# CPX1 Coproporphyrinogen III oxidase in Chlamydomonas reinhardtii

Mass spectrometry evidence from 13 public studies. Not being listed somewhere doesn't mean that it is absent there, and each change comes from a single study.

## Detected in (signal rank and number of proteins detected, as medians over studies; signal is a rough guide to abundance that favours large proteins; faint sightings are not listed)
• cultured cells | rank 420 of 1900 (11 studies, middle half 330 to 430)

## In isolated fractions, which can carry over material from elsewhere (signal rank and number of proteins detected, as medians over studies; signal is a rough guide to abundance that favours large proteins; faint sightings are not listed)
• cultured cells, culture medium | rank 140 of 690 (1 study)

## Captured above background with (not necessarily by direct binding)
• anti-HA pull-downs from Chlamydomonas reinhardtii cells; HA-tagged uL5 pull-down (chloramphenicol) vs untagged control pull-down: 8.5× (n=3)
• anti-HA pull-downs from Chlamydomonas reinhardtii cells; HA-tagged uS3 pull-down (chloramphenicol) vs wild-type untagged control pull-down: 18× (n=3)